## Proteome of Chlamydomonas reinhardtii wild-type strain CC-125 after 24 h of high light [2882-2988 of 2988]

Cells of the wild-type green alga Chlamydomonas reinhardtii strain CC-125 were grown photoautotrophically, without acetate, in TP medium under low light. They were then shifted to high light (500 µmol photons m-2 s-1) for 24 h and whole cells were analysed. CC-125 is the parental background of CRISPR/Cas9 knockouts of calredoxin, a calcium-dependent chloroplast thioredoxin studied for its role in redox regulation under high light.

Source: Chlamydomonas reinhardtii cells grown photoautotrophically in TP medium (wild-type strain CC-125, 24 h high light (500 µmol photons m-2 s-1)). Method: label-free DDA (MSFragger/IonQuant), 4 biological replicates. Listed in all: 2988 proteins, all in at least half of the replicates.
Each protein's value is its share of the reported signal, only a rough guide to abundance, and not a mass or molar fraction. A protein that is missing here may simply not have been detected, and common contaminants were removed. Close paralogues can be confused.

| gene | description | abundance (ppm) | detected in |
| --- | --- | --- | --- |
| CHLRE_01g005500v5 | (1 of 3) PTHR10783:SF3 - VACUOLAR TRANSPORTER CHAPERONE 4 | 5.5 | 3/4 |
| CPLD68 | Conserved in the Plant Lineage and Diatoms | 5.5 | 2/4 |
| CHLREDRAFT_24358 | Tektin | 5.5 | 2/4 |
| CHLRE_12g547150v5 | (1 of 1) 3.5.3.18 - Dimethylargininase / N(G),N(G)-dimethylarginine dimethylaminohydrolase | 5.4 | 2/4 |
| FAP48 | Ryanodine-inositol 1,4,5-triphosphate receptor Ca2+ channel___(1 of 1) K04958 - inositol 1,4,5-triphosphate receptor type 1 (ITPR1) | 5.3 | 2/4 |
| CHLRE_13g580550v5 | putative N-methyltransferase___(1 of 2) K11426 - SET and MYND domain-containing protein (SMYD) | 5.3 | 4/4 |
| ADK6 | Adenylate kinase___(1 of 1) PTHR23359//PTHR23359:SF94 - NUCLEOTIDE KINASE // ADENYLATE KINASE 1, MITOCHONDRIAL-RELATED | 5.3 | 2/4 |
| CHLRE_13g584500v5 | unknown protein// | 5.2 | 2/4 |
| Cre09.g394880.t1.1 | (1 of 1) K16810 - TBCC domain-containing protein 1 (TBCCD1) | 5.2 | 2/4 |
| CHLRE_03g204300v5 | (1 of 546) 2.7.11.1 - Non-specific serine/threonine protein kinase / Threonine-specific protein kinase | 5.2 | 2/4 |
| ACK1 | Acetate kinase___(1 of 2) 2.7.2.1 - Acetate kinase / AK | 5.1 | 2/4 |
| CHLRE_03g158150v5 | (1 of 1) K12842 - U2-associated protein SR140 (SR140) | 5.1 | 3/4 |
| SRR13 | Speract/scavenger receptor, transmembrane glycoprotein___(1 of 1) PTHR19331//PTHR19331:SF253 - LYSYL OXIDASE-RELATED // SUBFAMILY NOT NAMED | 5.1 | 2/4 |
| CHLRE_05g234655v5 | (1 of 1) K17550 - protein phosphatase 1 regulatory subunit 7 (PPP1R7, SDS22) | 5.1 | 2/4 |
| FAP18 | Flagellar Associated Protein 18 | 5 | 2/4 |
| CHLRE_17g726700v5 | (1 of 1) KOG1175 - Acyl-CoA synthetase | 5 | 2/4 |
| CHLRE_09g386747v5 | (1 of 1) PTHR34203:SF2 - EXPRESSED PROTEIN | 5 | 2/4 |
| CHLRE_16g664450v5 | (1 of 1) PTHR12276//PTHR12276:SF45 - EPSIN/ENT-RELATED // CLATHRIN INTERACTOR 1 | 5 | 2/4 |
| CHLRE_06g307100v5 | LysM domain-containing protein | 4.9 | 2/4 |
| CHLRE_07g331250v5 | (1 of 1) PTHR12145:SF11 - SPERMATOGENESIS-ASSOCIATED PROTEIN 20 | 4.9 | 2/4 |
| CHLRE_06g298950v5 | (1 of 2) PF10343 - Potential Queuosine, Q, salvage protein family (Q_salvage) | 4.9 | 2/4 |
| DHC8 | Axonemal Dynein Heavy Chain 8___(1 of 4) PTHR10676:SF242 - DYNEIN HEAVY CHAIN 3, AXONEMAL | 4.8 | 3/4 |
| CHLRE_02g108100v5 | Peptidase M28 domain-containing protein | 4.8 | 2/4 |
| CHLRE_13g573450v5 | Putative cleavage and polyadenylation specificity factor subunit 1___(1 of 1) K14401 - cleavage and polyadenylation specificity factor subunit 1 (CPSF1, CFT1) | 4.7 | 2/4 |
| CHLRE_12g521650v5 | (1 of 3) PTHR22753//PTHR22753:SF1 - FAMILY NOT NAMED // TRANSMEMBRANE PROTEIN 68 | 4.7 | 2/4 |
| PUS9 | RNA pseudouridine synthase___(1 of 1) PTHR21600:SF11 - PSEUDOURIDINE SYNTHASE FAMILY PROTEIN | 4.6 | 2/4 |
| CHLRE_05g234300v5 | (1 of 1) K12175 - COP9 signalosome complex subunit 1 (GPS1, COPS1, CSN1) | 4.6 | 2/4 |
| CHLRE_07g312900v5 | (1 of 1) K10590 - E3 ubiquitin-protein ligase TRIP12 (TRIP12) | 4.6 | 3/4 |
| PAO2 | Pheophorbide a oxygenase-related protein___(1 of 3) K13071 - pheophorbide a oxygenase (PAO, ACD1) | 4.6 | 2/4 |
| CHLRE_06g300650v5 | (1 of 1) PTHR21373 - GLUCOSE REPRESSIBLE PROTEIN MAK10 | 4.5 | 2/4 |
| FTR1 | Iron permease, membrane protein___(1 of 1) K07243 - high-affinity iron transporter (FTR, efeU) | 4.5 | 2/4 |
| CHLRE_07g327687v5 | (1 of 1) PF06080 - Protein of unknown function (DUF938) (DUF938) | 4.5 | 2/4 |
| CHLRE_01g034950v5 | (1 of 1) K06184 - ATP-binding cassette, subfamily F, member 1 (ABCF1) | 4.5 | 2/4 |
| CHLRE_12g522050v5 | (1 of 1) PTHR11851//PTHR11851:SF140 - METALLOPROTEASE // SUBFAMILY NOT NAMED | 4.5 | 2/4 |
| CHLRE_17g738200v5 | (1 of 2) PF05239 - PRC-barrel domain (PRC) | 4.5 | 2/4 |
| CHLRE_10g425550v5 | (1 of 1) PTHR11787//PTHR11787:SF4 - RAB GDP-DISSOCIATION INHIBITOR // RAB PROTEINS GERANYLGERANYLTRANSFERASE COMPONENT A | 4.4 | 2/4 |
| FAP161 | Flagellar Associated Protein 161 | 4.3 | 2/4 |
| CHLRE_13g575300v5 | (1 of 1) K08876 - SCY1-like protein 1 (SCYL1) | 4.3 | 2/4 |
| ELG27 | Exostosin-like glycosyltransferase 27___(1 of 33) 2.4.2.41 - Xylogalacturonan beta-1,3-xylosyltransferase / Xylogalacturonan xylosyltransferase | 4.3 | 2/4 |
| CHLRE_17g700250v5 | unknown protein// | 4.3 | 2/4 |
| CPL13 | Conserved in the Plant Lineage___(1 of 1) PTHR10794:SF53 - CAAX AMINO TERMINAL PROTEASE FAMILY PROTEIN | 4.3 | 2/4 |
| UPF2 | Putative UPF2 regulator of nonsense transcripts___(1 of 1) K14327 - regulator of nonsense transcripts 2 (UPF2, RENT2) | 4.2 | 2/4 |
| CHLRE_12g503600v5 | Leucine-Rich Repeat Protein___(1 of 15) PTHR23155 - LEUCINE-RICH REPEAT-CONTAINING PROTEIN | 4.2 | 2/4 |
| MRPL21 | Mitochondrial ribosomal protein L21___(1 of 1) K02888 - large subunit ribosomal protein L21 (RP-L21, MRPL21, rplU) | 4.2 | 2/4 |
| CHLRE_13g582350v5 | (1 of 1) K12164 - ubiquitin-like modifier-activating enzyme 5 (UBA5, UBE1DC1) | 4.2 | 2/4 |
| DIC3 | Flagellar Inner Arm Dynein I1/f Intermediate Chain___(1 of 1) PTHR12442:SF5 - WD REPEAT-CONTAINING PROTEIN 63 | 4.1 | 2/4 |
| CHLRE_14g612000v5 | (1 of 1) K17545 - serine/threonine-protein kinase ULK4 | 4.1 | 2/4 |
| CPLD33 | Conserved in the Plant Lineage and Diatoms___(1 of 1) PTHR36359:SF1 - RESISTANCE TO PHYTOPHTHORA 1 PROTEIN | 4.1 | 2/4 |
| CHLRE_06g302900v5 | (1 of 1) PTHR23180//PTHR23180:SF203 - CENTAURIN/ARF // CENTAURIN BETA 1A | 4 | 2/4 |
| DIV31 | phosphatidylinositol 4-phosphate 5-kinase___(1 of 1) PTHR23086:SF8 - PROTEIN PPK-2 | 4 | 2/4 |
| CHLRE_01g030550v5 | UBA domain-containing protein | 4 | 2/4 |
| ALA2 | ATPase, aminophospholipid transporter___(1 of 3) K14802 - phospholipid-transporting ATPase | 3.9 | 2/4 |
| CHLRE_13g607500v5 | (1 of 1) K10884 - ATP-dependent DNA helicase 2 subunit 1 (XRCC6, KU70, G22P1) | 3.9 | 2/4 |
| CHLRE_16g659400v5 | (1 of 1) PTHR23257:SF347 - SERINE/THREONINE-PROTEIN KINASE KINX-RELATED | 3.9 | 2/4 |
| CUL2 | Ubiquitin ligase SCF complex subunit Cullin___(1 of 1) K10609 - cullin 4 (CUL4) | 3.9 | 2/4 |
| CHLRE_03g180200v5 | (1 of 1) KOG0649 - WD40 repeat protein | 3.8 | 2/4 |
| NCR2 | Cytochrome P450 reductase, possibly CYP505 family___(1 of 2) 1.6.2.4 - NADPH--hemoprotein reductase / TPNH-cytochrome c reductase | 3.7 | 2/4 |
| CHLRE_02g099650v5 | Uncharacterized protein | 3.7 | 2/4 |
| CHLRE_12g490250v5 | (1 of 1) PTHR12658 - BETA-TUBULIN COFACTOR D | 3.7 | 2/4 |
| LAN1 | LanC lantibiotic synthetase component C-like protein___(1 of 1) PTHR12736 - LANC-LIKE PROTEIN | 3.7 | 2/4 |
| CHLRE_02g112150v5 | Phospholipase B-like | 3.6 | 2/4 |
| FAP59 | Flagellar Associated Protein 59___(1 of 1) PTHR18962//PTHR18962:SF0 - FAMILY NOT NAMED // COILED-COIL DOMAIN-CONTAINING PROTEIN 39 | 3.5 | 2/4 |
| CTPA2 | tail-specific protease___(1 of 1) PTHR32060//PTHR32060:SF8 - FAMILY NOT NAMED // PEPTIDASE S41 FAMILY PROTEIN | 3.5 | 2/4 |
| IPK1 | Inositol polyphosphate kinase___(1 of 2) 2.7.1.158 - Inositol-pentakisphosphate 2-kinase / IP5 2-kinase | 3.5 | 2/4 |
| XRN3 | 5' to 3' exoribonuclease___(1 of 1) K12619 - 5'-3' exoribonuclease 2 (XRN2, RAT1) | 3.5 | 2/4 |
| CHLRE_03g199550v5 | (1 of 4) PF00035 - Double-stranded RNA binding motif (dsrm) | 3.5 | 2/4 |
| PAR1 | Poly(A)-ribonuclease___(1 of 1) K12571 - PAB-dependent poly(A)-specific ribonuclease subunit 2 (PAN2) | 3.4 | 2/4 |
| CHLRE_08g382515v5 | (1 of 1) PTHR22838//PTHR22838:SF0 - WD REPEAT PROTEIN 26-RELATED // WD REPEAT-CONTAINING PROTEIN 26 | 3.4 | 2/4 |
| CHLRE_09g392800v5 | unknown protein// | 3.4 | 2/4 |
| CHLRE_01g003376v5 | (1 of 1) K09522 - DnaJ homolog subfamily C member 2 (DNAJC2) | 3.4 | 2/4 |
| CGLD21 | Conserved in the Green Lineage and Diatoms___(1 of 1) PTHR33917:SF1 - PROTEIN EXECUTER 1, CHLOROPLASTIC | 3.4 | 2/4 |
| CHLRE_16g674650v5 | (1 of 1) 3.5.1.59 - N-carbamoylsarcosine amidase / N-carbamoylsarcosine amidohydrolase | 3.2 | 2/4 |
| CHLRE_11g482483v5 | (1 of 1) K12599 - antiviral helicase SKI2 (SKI2, SKIV2L) | 3.2 | 2/4 |
| CHLRE_12g555200v5 | (1 of 1) PTHR21780:SF0 - TRANSMEMBRANE PROTEIN 209 | 3.1 | 2/4 |
| CHLRE_09g393551v5 | (1 of 1) KOG0155 - Transcription factor CA150 | 3.1 | 2/4 |
| DLE1 | Dynein 18 kDa light chain, flagellar outer arm | 3.1 | 2/4 |
| PSBP5 | PsbP-like protein of thylakoid lumen___(1 of 1) PTHR31407//PTHR31407:SF16 - FAMILY NOT NAMED // PSBP DOMAIN-CONTAINING PROTEIN 7, CHLOROPLASTIC | 3.1 | 2/4 |
| CHLRE_16g670850v5 | (1 of 1) PTHR22975//PTHR22975:SF2 - UBIQUITIN SPECIFIC PROTEINASE // ECHINUS SPLICE FORM 3 | 3 | 2/4 |
| CHLRE_02g144500v5 | (1 of 5) PTHR10288 - KH DOMAIN CONTAINING RNA BINDING PROTEIN | 3 | 2/4 |
| AGO2 | Argonaute-like protein___(1 of 3) PTHR22891 - EUKARYOTIC TRANSLATION INITIATION FACTOR 2C | 2.9 | 2/4 |
| CHLRE_07g314550v5 | tRNA (guanine-N7)-methyltransferase___(1 of 1) PTHR23417:SF16 - TRNA (GUANINE-N(7)-)-METHYLTRANSFERASE | 2.9 | 2/4 |
| FAP44 | Flagellar Associated Protein 44___(1 of 1) PTHR13720:SF18 - WD REPEAT-CONTAINING PROTEIN 52 | 2.9 | 2/4 |
| RPL37A | Cytosolic 80S ribosomal protein L37a___(1 of 1) K02921 - large subunit ribosomal protein L37Ae (RP-L37Ae, RPL37A) | 2.8 | 2/4 |
| CHLRE_03g161800v5 | (1 of 1) K14572 - midasin (MDN1, REA1) | 2.8 | 2/4 |
| CHLRE_16g664050v5 | (1 of 1) PF02893//PF16016 - GRAM domain (GRAM) // Domain of unknown function (DUF4782) (DUF4782) | 2.8 | 2/4 |
| CHLRE_12g551000v5 | (1 of 1) PTHR33966:SF1 - PROTEIN ODR-4 HOMOLOG | 2.7 | 2/4 |
| CHLRE_12g515600v5 | unknown protein// | 2.7 | 2/4 |
| CHLRE_06g269801v5 | (1 of 2) PTHR10566//PTHR10566:SF45 - CHAPERONE-ACTIVITY OF BC1 COMPLEX CABC1 -RELATED // SUBFAMILY NOT NAMED | 2.7 | 2/4 |
| HEL58 | DEAD/DEAH box helicase___(1 of 5) K12823 - ATP-dependent RNA helicase DDX5/DBP2 (DDX5, DBP2) | 2.6 | 2/4 |
| CHLRE_01g018350v5 | unknown protein// | 2.5 | 2/4 |
| CHLRE_16g695800v5 | (1 of 4) 2.4.1.19 - Cyclomaltodextrin glucanotransferase / Cyclodextrin glycosyltransferase | 2.4 | 2/4 |
| CHLRE_12g486209v5 | (1 of 1) K09533 - DnaJ homolog subfamily C member 13 (DNAJC13) | 2.2 | 2/4 |
| CHLRE_17g737200v5 | unknown protein// | 2.2 | 2/4 |
| CGL119 | possible RNA polymerase III subunit___(1 of 1) PTHR13408//PTHR13408:SF0 - DNA-DIRECTED RNA POLYMERASE III // DNA-DIRECTED RNA POLYMERASE III SUBUNIT RPC4 | 2.2 | 2/4 |
| CHLRE_02g095400v5 | (1 of 1) K14820 - ribosome biogenesis protein BRX1 (BRX1, BRIX1) | 2.1 | 2/4 |
| CHLRE_02g146000v5 | (1 of 1) K14798 - protein LTV1 (LTV1) | 2.1 | 2/4 |
| CHLRE_12g522000v5 | unknown protein// | 2.1 | 2/4 |
| CHLRE_02g094350v5 | Importin Alpha 1b___(1 of 1) PTHR23316//PTHR23316:SF30 - IMPORTIN ALPHA // SUBFAMILY NOT NAMED | 2.1 | 2/4 |
| CHLRE_12g509900v5 | unknown protein// | 1.9 | 2/4 |
| FAP129 | Flagellar Associated Protein 129 | 1.9 | 2/4 |
| CHLRE_05g234661v5 | AAA ATPase___(1 of 1) K08900 - mitochondrial chaperone BCS1 (BCS1) | 1.8 | 2/4 |
| CHLRE_01g055412v5 | unknown protein// | 1.6 | 2/4 |
| HEL25 | DEAD/DEAH box helicase___(1 of 1) K14779 - ATP-dependent RNA helicase DDX52/ROK1 | 1.6 | 2/4 |
| CHLRE_09g412350v5 | (1 of 1) PTHR16557//PTHR16557:SF4 - ALKYLATED DNA REPAIR PROTEIN ALKB-RELATED // 2-OXOGLUTARATE-DEPENDENT DIOXYGENASE FAMILY PROTEIN-RELATED | 1.5 | 2/4 |
| CHLRE_07g318702v5 | (1 of 1) K11806 - WD repeat and SOF domain-containing protein 1 (WDSOF1) | 1.4 | 2/4 |
| CHLRE_03g173000v5 | unknown protein// | 1.4 | 2/4 |
| BCC3 | Acetyl-CoA biotin carboxyl carrier___(1 of 1) K11262 - acetyl-CoA carboxylase / biotin carboxylase (ACAC) | 1.3 | 2/4 |